Title: YEH1, Sterol esterase 1, Saccharomyces cerevisiae [Q07804]

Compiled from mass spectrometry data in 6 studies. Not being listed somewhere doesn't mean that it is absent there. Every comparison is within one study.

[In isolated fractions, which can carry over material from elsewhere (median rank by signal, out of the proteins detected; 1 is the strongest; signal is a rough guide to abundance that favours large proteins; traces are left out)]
• cultured cells, vacuoles: #410 of 2000 (1 study)
• cultured cells, vacuolar membrane: #630 of 2600 (1 study)

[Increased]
• wild-type Saccharomyces cerevisiae cells grown in SCD medium | rpn4 deletion vs wild type, both untreated | 2.5× (n=4)
• Saccharomyces cerevisiae chemostat cultures at dilution rate 0.2 per hour | nitrogen limitation (C/N 30) vs carbon limitation | 2.6× (n=2)
• Saccharomyces cerevisiae chemostat cultures at dilution rate 0.2 per hour | nitrogen limitation (C/N 50) vs carbon limitation | 3× (n=2)
• Saccharomyces cerevisiae chemostat cultures at dilution rate 0.2 per hour | nitrogen limitation (C/N 115) vs carbon limitation | 3.2× (n=2)
• diploid SK1 budding yeast cells | 10 h vs 0 h in sporulation medium | 1.5× (n=3)

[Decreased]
• diploid SK1 budding yeast cells | ndt80 deletion vs wild type, both at 10 h in sporulation medium | 1.8× (n=3)

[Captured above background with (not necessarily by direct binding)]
• streptavidin pull-downs from Saccharomyces cerevisiae cells | Tpk2-TurboID pull-down vs wild type without TurboID | quantified only in Tpk2-TurboID (n=2)